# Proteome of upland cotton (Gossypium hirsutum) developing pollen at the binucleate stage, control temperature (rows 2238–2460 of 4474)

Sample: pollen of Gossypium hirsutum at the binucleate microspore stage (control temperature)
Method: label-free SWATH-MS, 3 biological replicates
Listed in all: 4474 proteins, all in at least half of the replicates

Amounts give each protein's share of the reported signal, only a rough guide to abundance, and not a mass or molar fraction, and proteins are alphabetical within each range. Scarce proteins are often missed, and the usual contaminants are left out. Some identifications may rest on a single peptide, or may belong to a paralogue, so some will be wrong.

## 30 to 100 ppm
A0A1U8I271; A0A1U8IPH7; A0A1U8IPV1; A0A1U8IT88; A0A1U8IUB5; A0A1U8IZY2; A0A1U8J3S6; A0A1U8JA26; A0A1U8KQP8; A0A1U8LQM3; A0A1U8M5F4; A0A1U8M8G5; A0A1U8MJ84; A0A1U8MRN1; A0A1U8MSF4; A0A1U8NS26; A0A1U8NUM0; A0A1U8NUQ1; A0A1U8P4R8; A0A1U8P622; A0A1U8PKB0; A0A1U8PN64; A0A1U8PS10; Sucrose synthase (G1JRK6); Pectate lyase (LOC107886994); Uridine kinase (LOC107888854).
Asparagine synthetase [glutamine-hydrolyzing] (LOC107889072); phosphoribosylaminoimidazole carboxylase (LOC107889325); Carbamoyl phosphate synthase small chain, chloroplastic (LOC107890357); LOW QUALITY PROTEIN: bifunctional monothiol glutaredoxin-S16, chloroplastic (LOC107890951); 26S proteasome non-ATPase regulatory subunit 7 homolog A (LOC107891564); PHD finger-like domain-containing protein 5A (LOC107891610); AP-2 complex subunit alpha (LOC107891639); KH domain-containing protein At4g18375 isoform X2 (LOC107891745); 40S ribosomal protein S17 (LOC107892121); Phosphotransferase (LOC107893309); Diacylglycerol kinase (LOC107894122); Thioredoxin (LOC107895276); Elongation factor Ts, mitochondrial (LOC107898300); Protein RALF-like 22 (LOC107898364); Isocitrate dehydrogenase [NAD] regulatory subunit 1, mitochondrial (LOC107898537); Urease (LOC107898633); GDSL esterase/lipase LTL1 (LOC107899179); TBCC domain-containing protein 1 (LOC107899760); Protein RALF-like 4 (LOC107900141); asparagine--tRNA ligase (LOC107901140); Triphosphate tunnel metalloenzyme 3 (LOC107901344); Ubiquitin fusion degradation protein 1 homolog isoform X1 (LOC107902026); Survival of motor neuron-related-splicing factor 30 (LOC107902055); Pyridoxal phosphate homeostasis protein (LOC107903462); Dirigent protein (LOC107904328); Xylose isomerase (LOC107904426).
Eukaryotic peptide chain release factor GTP-binding subunit ERF3A isoform X1 (LOC107904667); Outer envelope pore protein 24A, chloroplastic (LOC107905415); Sterol carrier protein 2 (LOC107905565); Ras-related protein Rab11C (LOC107906582); Serine-threonine kinase receptor-associated protein (LOC107907437); Tetratricopeptide repeat protein 1 (LOC107907465); Glycine-rich protein 2 (LOC107908662); 60S acidic ribosomal protein P2A (LOC107908706); Guanosine nucleotide diphosphate dissociation inhibitor (LOC107908928); Clathrin light chain (LOC107909301); Protein STABILIZED1 (LOC107909304); Aldehyde dehydrogenase (LOC107909433); protein-disulfide reductase (LOC107909674); Outer mitochondrial transmembrane helix translocase isoform X3 (LOC107910051); COP9 signalosome complex subunit 4 (LOC107910166); Localized to the inner membrane of the chloroplast-like (LOC107910298); Annexin (LOC107911638); Actin-depolymerizing factor 10-like (LOC107911974); 60S ribosomal protein L22-2 (LOC107912370); Peroxidase (LOC107913636); Carbamoyl phosphate synthase small chain, chloroplastic (LOC107913712); Plasma membrane ATPase (LOC107913825); Heat shock 70 kDa protein 14 (LOC107913939); WD repeat-containing protein 82-like (LOC107914232); Isocitrate dehydrogenase [NADP] (LOC107914238); Small ribosomal subunit protein eS1 (LOC107914996).
Thioredoxin-like protein CITRX, chloroplastic (LOC107915285); Eukaryotic translation initiation factor 6 (LOC107915784); Dihydrolipoamide acetyltransferase component of pyruvate dehydrogenase complex (LOC107919820); Patellin-3 (LOC107919999); adenylate kinase (LOC107920102); Phospho-2-dehydro-3-deoxyheptonate aldolase (LOC107920180); Rubisco accumulation factor 1.1, chloroplastic (LOC107920363); Probable 6-phosphogluconolactonase (LOC107920452); Peroxidase (LOC107921914); Dynamin-related protein 1C (LOC107922262); REF/SRPP-like protein At1g67360 (LOC107922575); DNA-directed RNA polymerases I and III subunit RPAC1 (LOC107922651); V-type proton ATPase subunit C (LOC107922793); 60S ribosomal protein L6 (LOC107922797); Probable methyltransferase PMT26 (LOC107923108); 60S acidic ribosomal protein P1 (LOC107923369); Secretory carrier-associated membrane protein (LOC107924095); BPI/LBP family protein At1g04970 isoform X1 (LOC107924390); Isocitrate dehydrogenase [NAD] regulatory subunit 1, mitochondrial (LOC107924423); Eukaryotic peptide chain release factor GTP-binding subunit ERF3A isoform X1 (LOC107924445); Uncharacterized protein LOC107924664 (LOC107924739); Uncharacterized protein isoform X1 (LOC107925149); Ras-related protein RABA1f (LOC107925245); Ribonuclease P protein subunit p25-like protein isoform X3 (LOC107925362); 40S ribosomal protein S8 (LOC107926334); Peptide-methionine (R)-S-oxide reductase (LOC107926360).
RNA helicase (LOC107926488); Calcium-dependent phosphotriesterase superfamily protein (LOC107926848); 2-alkenal reductase (NADP(+)-dependent) (LOC107927428); Glycine-rich cell wall structural protein 1.8-like (LOC107927684); amidophosphoribosyltransferase (LOC107927966); NADH dehydrogenase [ubiquinone] 1 beta subcomplex subunit 9 (LOC107928019); Eukaryotic translation initiation factor 2D isoform X1 (LOC107928356); Vacuolar sorting protein 18 (LOC107928911); Squalene synthase (LOC107928928); Serine/threonine-protein phosphatase (LOC107928977); Transmembrane emp24 domain-containing protein p24beta3 (LOC107929172); Phosphomannomutase (LOC107929190); RGG repeats nuclear RNA binding protein A (LOC107929374); Glutamyl-tRNA(Gln) amidotransferase subunit C, chloroplastic/mitochondrial (LOC107929855); Serine/threonine-protein phosphatase 2A 65 kDa regulatory subunit A beta isoform-like (LOC107932396); Protein arginine N-methyltransferase (LOC107932997); Protein tas (LOC107933120); Biotin carboxyl carrier protein of acetyl-CoA carboxylase 2, chloroplastic isoform X1 (LOC107933295); AP-4 complex subunit epsilon (LOC107933487); 1-deoxy-D-xylulose-5-phosphate reductoisomerase (LOC107933661); EKC/KEOPS complex subunit Tprkb (LOC107934109); Zinc finger protein-like 1 (LOC107934140); Thioredoxin M3, chloroplastic isoform X2 (LOC107934995); Adrenodoxin-like protein 2, mitochondrial (LOC107935816); DNA-binding protein DDB_G0278111 isoform X3 (LOC107935878); DNA-directed RNA polymerase subunit (LOC107936094).
V-type proton ATPase subunit a (LOC107936950); ESCRT-related protein CHMP1B (LOC107937287); 60S ribosomal protein L13 (LOC107937314); THO complex subunit 4A (LOC107938439); anthranilate phosphoribosyltransferase (LOC107939302); Delta(3)-Delta(2)-enoyl-CoA isomerase (LOC107940446); Tubulin beta chain (LOC107941165); Gamma carbonic anhydrase 1, mitochondrial (LOC107941183); UDP-glucuronate decarboxylase (LOC107941263); Metacaspase-9 (LOC107941590); Pollen allergen Che a 1-like (LOC107941621); L-lactate dehydrogenase (LOC107942082); 3-oxoacyl-[acyl-carrier-protein] synthase I, chloroplastic (LOC107942640); NADH dehydrogenase [ubiquinone] 1 beta subcomplex subunit 7 (LOC107942778); UDP-arabinose 4-epimerase 1 (LOC107942886); Protein OS-9 homolog (LOC107942952); diaminopimelate decarboxylase (LOC107945027); Universal stress protein PHOS32 (LOC107945034); Epidermal growth factor receptor substrate 15 (LOC107945243); acetyl-CoA carboxytransferase (LOC107945657); U1 small nuclear ribonucleoprotein A-like (LOC107946067); Protein decapping 5 isoform X2 (LOC107946459); Nuclear transport factor 2 isoform X3 (LOC107946550); Calnexin homolog (LOC107946628); Glutathione peroxidase (LOC107947021); LOW QUALITY PROTEIN: nuclear pore complex protein NUP98A (LOC107947034).
GDSL esterase/lipase CPRD49 (LOC107948585); Protein DJ-1 homolog B (LOC107948788); NADPH-dependent aldo-keto reductase, chloroplastic (LOC107948915); Protein ROH1 (LOC107949021); Translocon-associated protein subunit alpha (LOC107949083); Small nuclear ribonucleoprotein Sm D1 (LOC107949107); Beta-xylosidase/alpha-L-arabinofuranosidase 2 (LOC107949186); 40S ribosomal protein S11 (LOC107950790); Probable acyl-activating enzyme 1, peroxisomal (LOC107951297); Trafficking protein particle complex subunit 2 (LOC107951349); UDP-arabinopyranose mutase (LOC107952658); Uncharacterized protein (LOC107953094); Mannose-1-phosphate guanyltransferase alpha (LOC107953544); Protein-L-isoaspartate O-methyltransferase (LOC107953552); E2 ubiquitin-conjugating enzyme (LOC107953836); Arogenate dehydratase (LOC107954251); 4-(cytidine 5'-diphospho)-2-C-methyl-D-erythritol kinase (LOC107954336); S-adenosylmethionine synthase (LOC107954389); non-specific serine/threonine protein kinase (LOC107954390); Proteasome subunit beta (LOC107954580); 4-hydroxy-tetrahydrodipicolinate reductase (LOC107954798); Cytochrome P450 97B2, chloroplastic (LOC107954864); Ferredoxin-2, mitochondrial (LOC107954979); Heat shock 70 kDa protein 17 (LOC107955358); Non-specific lipid-transfer protein (LOC107957056); Methionine adenosyltransferase 2 subunit beta-like (LOC107957253).
NLR family CARD domain-containing protein 3 isoform X1 (LOC107957314); Calcineurin subunit B isoform X2 (LOC107957518); phosphoglycerate mutase (2,3-diphosphoglycerate-dependent) (LOC107957731); UDP-glucuronate decarboxylase (LOC107957976); Prostaglandin E synthase 2 (LOC107958209); Thioredoxin-like protein CXXS1 (LOC107958244); Uncharacterized protein At2g39795, mitochondrial (LOC107958451); Brefeldin A-inhibited guanine nucleotide-exchange protein 5 (LOC107958811); glycerophosphodiester phosphodiesterase (LOC107958924); Trafficking protein particle complex subunit (LOC107958927); Small ribosomal subunit protein cS22 (LOC107959531); Ras-related protein RABC1 (LOC107961431); Small ribosomal subunit protein uS2 (LOC107961834); DUF4057 domain-containing protein (LOC107962449); glutathione-specific gamma-glutamylcyclotransferase (LOC107962505); Alpha-aminoadipic semialdehyde synthase isoform X1 (LOC107962841); G.hirsutum (cotton) storage protein (late embryogenesis abundant) (Q39797); Gamma-tocopherol methyltransferase (TMT); (+)-delta-cadinene synthase (TPS5).

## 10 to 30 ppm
A0A1U8JAB0; A0A1U8KZD2; A0A1U8M970; Protein QUIRKY-like (LOC107889515); Uncharacterized GPI-anchored protein At3g06035 (LOC107891966); Uncharacterized protein LOC107892304 (LOC107892304); Histone H2A (LOC107894206); Monocopper oxidase-like protein SKU5 (LOC107896511); Cell division cycle protein 48 homolog (LOC107898806); ATPase GET3A (LOC107900913); Phosphoglucan, water dikinase, chloroplastic (LOC107914720); 65-kDa microtubule-associated protein 1-like (LOC107919533); Small ribosomal subunit protein mS35 mitochondrial conserved domain-containing protein (LOC107920764); Probable 26S proteasome non-ATPase regulatory subunit 3 (LOC107922352); CAAX prenyl protease (LOC107924227); peptidylprolyl isomerase (LOC107924326); Elongation factor 2 (LOC107932666); Glutathione peroxidase (LOC107934406); Squalene synthase (LOC107937000).
Calnexin homolog (LOC107939818); NADH dehydrogenase [ubiquinone] 1 alpha subcomplex assembly factor 3 (LOC107948577); Ras-related protein RABA1c (LOC107960440).